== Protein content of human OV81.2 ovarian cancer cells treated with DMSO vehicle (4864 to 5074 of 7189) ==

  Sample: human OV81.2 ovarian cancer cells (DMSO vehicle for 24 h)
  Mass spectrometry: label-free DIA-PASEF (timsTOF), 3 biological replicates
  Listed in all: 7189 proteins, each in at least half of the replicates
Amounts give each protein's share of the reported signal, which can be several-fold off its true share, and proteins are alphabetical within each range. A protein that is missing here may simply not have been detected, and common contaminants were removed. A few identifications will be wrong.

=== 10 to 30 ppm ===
  Protein AAR2 homolog (AAR2) [Q9Y312]
  ATP-binding cassette sub-family B member 10, mitochondrial (ABCB10) [Q9NRK6]
  Disintegrin and metalloproteinase domain-containing protein 15 (ADAM15) [Q13444]
  Arf-GAP with GTPase, ANK repeat and PH domain-containing protein 3 (AGAP3) [Q96P47]
  1-acyl-sn-glycerol-3-phosphate acyltransferase gamma (AGPAT3) [Q9NRZ7]
  A-kinase anchor protein 10, mitochondrial (AKAP10) [O43572]
  Mitochondrial 10-formyltetrahydrofolate dehydrogenase (ALDH1L2) [Q3SY69]
  Alpha-1,2-mannosyltransferase ALG9 (ALG9) [Q9H6U8]
  Alkaline phosphatase, tissue-nonspecific isozyme (ALPL) [P05186]
  Activating molecule in BECN1-regulated autophagy protein 1 (AMBRA1) [Q9C0C7]
  AT-rich interactive domain-containing protein 1B (ARID1B) [Q8NFD5]
  ADP-ribosylation factor-like protein 13B (ARL13B) [Q3SXY8]
  Arf-GAP with SH3 domain, ANK repeat and PH domain-containing protein 1 (ASAP1) [Q9ULH1]
  Aspartate beta-hydroxylase domain-containing protein 1 (ASPHD1) [Q5U4P2]
  Autophagy-related protein 101 (ATG101) [Q9BSB4]
  Phospholipid-transporting ATPase IG (ATP11C) [Q8NB49]
  Beta-1,4 N-acetylgalactosaminyltransferase 1 (B4GALNT1) [Q00973]
  Beta-1,4-galactosyltransferase 1 (B4GALT1) [P15291]
  Breast cancer anti-estrogen resistance protein 3 (BCAR3) [O75815]
  Branched-chain-amino-acid aminotransferase, cytosolic (BCAT1) [P54687]
  B-cell CLL/lymphoma 7 protein family member C (BCL7C) [Q8WUZ0]
  BCL-6 corepressor (BCOR) [Q6W2J9]
  BRCA1-associated protein (BRAP) [Q7Z569]
  Bromodomain-containing protein 3 (BRD3) [Q15059]
  Seipin (BSCL2) [Q96G97]
  UPF0538 protein C2orf76 (C2orf76) [Q3KRA6]
  Soluble calcium-activated nucleotidase 1 (CANT1) [Q8WVQ1]
  Coiled-coil domain-containing protein 34 (CCDC34) [Q96HJ3]
  Serine/threonine-protein kinase MRCK alpha (CDC42BPA) [Q5VT25]
  Cyclin-dependent kinase 13 (CDK13) [Q14004]
  Cyclin-dependent kinase 16 (CDK16) [Q00536]
  Cyclin-dependent kinase 17 (CDK17) [Q00537]
  Cyclin-dependent kinase inhibitor 2A (CDKN2A) [P42771]
  Centromere protein K (CENPK) [Q9BS16]
  Chromodomain-helicase-DNA-binding protein 2 (CHD2) [O14647]
  Chromodomain-helicase-DNA-binding protein 7 (CHD7) [Q9P2D1]
  CCR4-NOT transcription complex subunit 6 (CNOT6) [Q9ULM6]
  Copine-2 (CPNE2) [Q96FN4]
  Capping protein-inhibiting regulator of actin dynamics (CRACD) [Q6ZU35]
  Cytokine receptor-like factor 3 (CRLF3) [Q8IUI8]
  Casein kinase I isoform gamma-3 (CSNK1G3) [Q9Y6M4]
  Cleavage stimulation factor subunit 2 tau variant (CSTF2T) [Q9H0L4]
  Kita-kyushu lung cancer antigen 1 (CT83) [Q5H943]
  Cystathionine gamma-lyase (CTH) [P32929]
  CWF19-like protein 2 (CWF19L2) [Q2TBE0]
  Cytochrome P450 7B1 (CYP7B1) [O75881]
  DDB1- and CUL4-associated factor 6 (DCAF6) [Q58WW2]
  Dynactin subunit 6 (DCTN6) [O00399]
  DENN domain-containing protein 5B (DENND5B) [Q6ZUT9]
  Divergent protein kinase domain 2A (DIPK2A) [Q8NDZ4]
  DnaJ homolog subfamily C member 16 (DNAJC16) [Q9Y2G8]
  Dedicator of cytokinesis protein 1 (DOCK1) [Q14185]
  tRNA-dihydrouridine(20) synthase [NAD(P)+]-like (DUS2) [Q9NX74]
  Cytoplasmic dynein 2 intermediate chain 2 (DYNC2I2) [Q96EX3]
  Dynein light chain Tctex-type 3 (DYNLT3) [P51808]
  Protein ECT2 (ECT2) [Q9H8V3]
  ER degradation-enhancing alpha-mannosidase-like protein 3 (EDEM3) [Q9BZQ6]
  EH domain-binding protein 1 (EHBP1) [Q8NDI1]
  Eukaryotic translation initiation factor 1b (EIF1B) [O60739]
  Elongator complex protein 5 (ELP5) [Q8TE02]
  Epidermal growth factor receptor kinase substrate 8 (EPS8) [Q12929]
  Exocyst complex component 6 (EXOC6) [Q8TAG9]
  Exocyst complex component 6B (EXOC6B) [Q9Y2D4]
  Protein FAM241B (FAM241B) [Q96D05]
  F-box/LRR-repeat protein 12 (FBXL12) [Q9NXK8]
  Fidgetin-like protein 1 (FIGNL1) [Q6PIW4]
  Forkhead box protein J3 (FOXJ3) [Q9UPW0]
  Polypeptide N-acetylgalactosaminyltransferase 1 (GALNT1) [Q10472]
  Gigaxonin (GAN) [Q9H2C0]
  DNA replication complex GINS protein PSF1 (GINS1) [Q14691]
  Cytokine-like nuclear factor N-PAC (GLYR1) [Q49A26]
  Protein Aster-A (GRAMD1A) [Q96CP6]
  GrpE protein homolog 2, mitochondrial (GRPEL2) [Q8TAA5]
  Gasdermin-E (GSDME) [O60443]
  Putative GTP-binding protein 6 (GTPBP6) [O43824]
  Histone deacetylase 3 (HDAC3) [O15379]
  Haloacid dehalogenase-like hydrolase domain-containing protein 2 (HDHD2) [Q9H0R4]
  Protein HIRA (HIRA) [P54198]
  Holliday junction recognition protein (HJURP) [Q8NCD3]
  HLA class I histocompatibility antigen, A alpha chain (HLA-A) [P04439]
  Interferon-induced protein 44 (IFI44) [Q8TCB0]
  Antiviral innate immune response effector IFIT1 (IFIT1) [P09914]
  Inhibitor of nuclear factor kappa-B kinase subunit beta (IKBKB) [O14920]
  INO80 complex subunit E (INO80E) [Q8NBZ0]
  IQ motif and SEC7 domain-containing protein 1 (IQSEC1) [Q6DN90]
  Iron-sulfur cluster assembly 2 homolog, mitochondrial (ISCA2) [Q86U28]
  T-cell immunomodulatory protein (ITFG1) [Q8TB96]
  E3 ubiquitin-protein ligase Jade-2 (JADE2) [Q9NQC1]
  Protein Jade-3 (JADE3) [Q92613]
  Histone acetyltransferase KAT6B (KAT6B) [Q8WYB5]
  3-ketodihydrosphingosine reductase (KDSR) [Q06136]
  Small kinetochore-associated protein (KNSTRN) [Q9Y448]
  Trans-3-hydroxy-L-proline dehydratase (L3HYPDH) [Q96EM0]
  LIM domain-binding protein 1 (LDB1) [Q86U70]
  Limb region 1 protein homolog (LMBR1) [Q8WVP7]
  Leucine-rich repeat-containing protein 42 (LRRC42) [Q9Y546]
  Lipolysis-stimulated lipoprotein receptor (LSR) [Q86X29]
  Mitogen-activated protein kinase kinase kinase kinase 3 (MAP4K3) [Q8IVH8]
  Serine/threonine-protein kinase greatwall (MASTL) [Q96GX5]
  Microspherule protein 1 (MCRS1) [Q96EZ8]
  Mediator of RNA polymerase II transcription subunit 16 (MED16) [Q9Y2X0]
  Mediator of RNA polymerase II transcription subunit 30 (MED30) [Q96HR3]
  Methyltransferase-like 26 (METTL26) [Q96S19]
  [F-actin]-monooxygenase MICAL2 (MICAL2) [O94851]
  [F-actin]-monooxygenase MICAL3 (MICAL3) [Q7RTP6]
  Calcium uptake protein 1, mitochondrial (MICU1) [Q9BPX6]
  Protein ENL (MLLT1) [Q03111]
  Vacuolar fusion protein MON1 homolog B (MON1B) [Q7L1V2]
  Myocardin-related transcription factor B (MRTFB) [Q9ULH7]
  RNA-binding protein Musashi homolog 2 (MSI2) [Q96DH6]
  Methionine-R-sulfoxide reductase B3 (MSRB3) [Q8IXL7]
  Cytochrome c oxidase subunit 1 (MT-CO1) [P00395]
  Cytochrome b (MT-CYB) [P00156]
  Metal-response element-binding transcription factor 2 (MTF2) [Q9Y483]
  Methenyltetrahydrofolate synthase domain-containing protein (MTHFSD) [Q2M296]
  Mitochondrial ubiquitin ligase activator of NFKB 1 (MUL1) [Q969V5]
  NEDD4-binding protein 2 (N4BP2) [Q86UW6]
  Condensin-2 complex subunit H2 (NCAPH2) [Q6IBW4]
  Nuclear receptor coactivator 7 (NCOA7) [Q8NI08]
  Arginine-hydroxylase NDUFAF5, mitochondrial (NDUFAF5) [Q5TEU4]
  Protein NEDD1 (NEDD1) [Q8NHV4]
  Peptide-N(4)-(N-acetyl-beta-glucosaminyl)asparagine amidase (NGLY1) [Q96IV0]
  NF-kappa-B-activating protein (NKAP) [Q8N5F7]
  Nitric oxide-associated protein 1 (NOA1) [Q8NC60]
  Kinetochore-associated protein NSL1 homolog (NSL1) [Q96IY1]
  Opioid growth factor receptor-like protein 1 (OGFRL1) [Q5TC84]
  Protein OS-9 (OS9) [Q13438]
  tRNA N6-adenosine threonylcarbamoyltransferase, mitochondrial (OSGEPL1) [Q9H4B0]
  Protein PAXX (PAXX) [Q9BUH6]
  Retinal rod rhodopsin-sensitive cGMP 3',5'-cyclic phosphodiesterase subunit delta (PDE6D) [O43924]
  Lysine-specific demethylase PHF2 (PHF2) [O75151]
  Type 2 phosphatidylinositol 4,5-bisphosphate 4-phosphatase (PIP4P2) [Q8N4L2]
  Protein PML (PML) [P29590]
  Centrosomal protein POC5 (POC5) [Q8NA72]
  DNA-directed RNA polymerase III subunit RPC4 (POLR3D) [P05423]
  Protein O-mannose kinase (POMK) [Q9H5K3]
  Protein O-mannosyl-transferase 1 (POMT1) [Q9Y6A1]
  5'-AMP-activated protein kinase subunit beta-2 (PRKAB2) [O43741]
  Homologous-pairing protein 2 homolog (PSMC3IP) [Q9P2W1]
  Pseudouridine-5'-phosphatase (PUDP) [Q08623]
  Pseudouridylate synthase PUS7L (PUS7L) [Q9H0K6]
  Glutamine and serine-rich protein 1 (QSER1) [Q2KHR3]
  DNA repair and recombination protein RAD54B (RAD54B) [Q9Y620]
  RNA guanine-N7 methyltransferase activating subunit (RAMAC) [Q9BTL3]
  Recombining binding protein suppressor of hairless (RBPJ) [Q06330]
  Ribonuclease H2 subunit C (RNASEH2C) [Q8TDP1]
  Ribonuclease T2 (RNASET2) [O00584]
  E3 ubiquitin-protein ligase RNF14 (RNF14) [Q9UBS8]
  E3 ubiquitin-protein ligase RNF5 (RNF5) [Q99942]
  Protein SCO1 homolog, mitochondrial (SCO1) [O75880]
  Sideroflexin-4 (SFXN4) [Q6P4A7]
  SAGA-associated factor 29 (SGF29) [Q96ES7]
  Leucine-rich repeat protein SHOC-2 (SHOC2) [Q9UQ13]
  NAD-dependent protein deacetylase sirtuin-1 (SIRT1) [Q96EB6]
  Solute carrier family 12 member 6 (SLC12A6) [Q9UHW9]
  Solute carrier family 25 member 32 (SLC25A32) [Q9H2D1]
  Solute carrier family 25 member 33 (SLC25A33) [Q9BSK2]
  Proton-coupled zinc antiporter SLC30A9, mitochondrial (SLC30A9) [Q6PML9]
  snRNA-activating protein complex subunit 5 (SNAPC5) [O75971]
  Sorting nexin-14 (SNX14) [Q9Y5W7]
  Sorting nexin-18 (SNX18) [Q96RF0]
  Sorting nexin-24 (SNX24) [Q9Y343]
  Msx2-interacting protein (SPEN) [Q96T58]
  Mitochondrial inner membrane m-AAA protease component paraplegin (SPG7) [Q9UQ90]
  SRSF protein kinase 2 (SRPK2) [P78362]
  Serine/threonine-protein kinase 4 (STK4) [Q13043]
  Syntaxin-17 (STX17) [P56962]
  Syntaxin-6 (STX6) [O43752]
  STAGA complex 65 subunit gamma (SUPT7L) [O94864]
  Synergin gamma (SYNRG) [Q9UMZ2]
  TGF-beta-activated kinase 1 and MAP3K7-binding protein 2 (TAB2) [Q9NYJ8]
  Transforming acidic coiled-coil-containing protein 1 (TACC1) [O75410]
  Transcription initiation factor TFIID subunit 7 (TAF7) [Q15545]
  Transcription initiation factor TFIID subunit 8 (TAF8) [Q7Z7C8]
  Protein TASOR 2 (TASOR2) [Q5VWN6]
  TBC1 domain family member 10B (TBC1D10B) [Q4KMP7]
  TBC1 domain family member 5 (TBC1D5) [Q92609]
  Tubulin-specific chaperone C (TBCC) [Q15814]
  F-box-like/WD repeat-containing protein TBL1X (TBL1X) [O60907]
  TATA box-binding protein-like 1 (TBPL1) [P62380]
  Transcription factor 20 (TCF20) [Q9UGU0]
  T-complex protein 11-like protein 1 (TCP11L1) [Q9NUJ3]
  Telomeric repeat-binding factor 2 (TERF2) [Q15554]
  Transmembrane protein 161B (TMEM161B) [Q8NDZ6]
  Cell cycle control protein 50A (TMEM30A) [Q9NV96]
  Mechanosensitive cation channel TMEM63A (TMEM63A) [O94886]
  Non-receptor tyrosine-protein kinase TNK1 (TNK1) [Q13470]
  Trafficking protein particle complex subunit 12 (TRAPPC12) [Q8WVT3]
  E3 ubiquitin-protein ligase TRIM4 (TRIM4) [Q9C037]
  tRNA (uracil-5-)-methyltransferase homolog B (TRMT2B) [Q96GJ1]
  Pseudouridylate synthase TRUB2, mitochondrial (TRUB2) [O95900]
  Hamartin (TSC1) [Q92574]
  Tetratricopeptide repeat protein 17 (TTC17) [Q96AE7]
  S-adenosyl-L-methionine-dependent tRNA 4-demethylwyosine synthase TYW1 (TYW1) [Q9NV66]
  tRNA wybutosine-synthesizing protein 3 homolog (TYW3) [Q6IPR3]
  Ubiquitin-associated protein 1 (UBAP1) [Q9NZ09]
  Ubiquitin domain-containing protein UBFD1 (UBFD1) [O14562]
  Up-regulator of cell proliferation (URGCP) [Q8TCY9]
  Ubiquitin carboxyl-terminal hydrolase 33 (USP33) [Q8TEY7]
  Vacuolar protein sorting-associated protein 26B (VPS26B) [Q4G0F5]
  Vacuolar protein sorting-associated protein 37A (VPS37A) [Q8NEZ2]
  Actin-binding protein WASF1 (WASF1) [Q92558]
  Actin-binding protein WASF2 (WASF2) [Q9Y6W5]
  WD repeat-containing protein 41 (WDR41) [Q9HAD4]
  DNA repair protein complementing XP-C cells (XPC) [Q01831]
  Palmitoyltransferase ZDHHC17 (ZDHHC17) [Q8IUH5]
  AN1-type zinc finger protein 6 (ZFAND6) [Q6FIF0]
  Zinc finger protein with KRAB and SCAN domains 1 (ZKSCAN1) [P17029]
  Zinc finger protein 148 (ZNF148) [Q9UQR1]
  Zinc finger protein 185 (ZNF185) [O15231]
  Zinc finger protein 318 (ZNF318) [Q5VUA4]